Title: Caenorhabditis elegans DIOX_N domain-containing protein (lin-40) [O61907]

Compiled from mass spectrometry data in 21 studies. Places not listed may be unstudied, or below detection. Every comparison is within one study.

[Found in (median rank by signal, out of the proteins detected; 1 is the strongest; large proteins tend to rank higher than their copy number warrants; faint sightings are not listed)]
- dauer larva | rank 850 of 3100 (1 study)
- embryo | rank 790 of 1900 (1 study)
- young adult | rank 1400 of 5200 (2 studies, 1000 to 1700)
- whole animal | rank 1300 of 5000 (3 studies, 1300 to 2100)
- larva | rank 1100 of 3300 (1 study)
- whole organism | rank 1600 of 4100 (6 studies, 1300 to 2700)
- whole body | rank 3000 of 5100 (5 studies, 610 to 3500)

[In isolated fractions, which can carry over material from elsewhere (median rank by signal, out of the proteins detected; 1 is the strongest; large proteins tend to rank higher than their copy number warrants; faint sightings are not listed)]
- whole-animal lysate, insoluble fraction | rank 380 of 2700 (1 study)
- whole-animal lysate, soluble fraction | rank 890 of 4000 (1 study)
- whole animal, insoluble fraction | rank 910 of 3900 (1 study)

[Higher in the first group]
- day 6 vs day 0, wild type — insoluble protein aggregates from Caenorhabditis elegans — 2.5-fold (n=3)
- ufd-3 mutant vs wild type — whole Caenorhabditis elegans worms — 2.3-fold (n=3)
- day 15 vs day 1 of adulthood, wild type — whole adult C. elegans worms — 2-fold (n=4)
- ncl-1 RNAi vs control RNAi at adult day 2 — whole adult Caenorhabditis elegans worms fed E. coli HT115 — 1.7-fold (n=5)
- adult day 12 vs adult day 2, both control RNAi — whole adult Caenorhabditis elegans worms fed E. coli HT115 — 2.1-fold (n=5)
- cisplatin (300 ug/ml, 6 h) vs untreated, in sek-1 mutants — 1-day-old adult Caenorhabditis elegans sek-1 mutant worms — 1.4-fold (n=4)

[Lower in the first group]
- L3 larvae (exiting dauer) vs dauer larvae — whole daf-2(e1370) mutant Caenorhabditis elegans larvae — 1.9-fold (n=3)
- added Sip1 vs no added chaperone — insoluble fraction of lysate from non-synchronized hsp-17 deletion Caenorhabditis elegans heated at 37 °C — 1.7-fold (n=4)
- Pseudomonas aeruginosa PA14 infection vs E. coli OP50 in npr-8 mutant worms — whole adult Caenorhabditis elegans npr-8 mutant worms — 3.9-fold (n=5)

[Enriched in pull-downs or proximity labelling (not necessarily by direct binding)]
- GCN-1 pull-down vs N2 control — GFP-Trap pull-downs from Caenorhabditis elegans — quantified only in GCN-1 IP (n=3)

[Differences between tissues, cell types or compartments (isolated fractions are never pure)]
- gonad vs intestine, tissue pooled from five worms — Caenorhabditis elegans — 3-fold lower (n=4)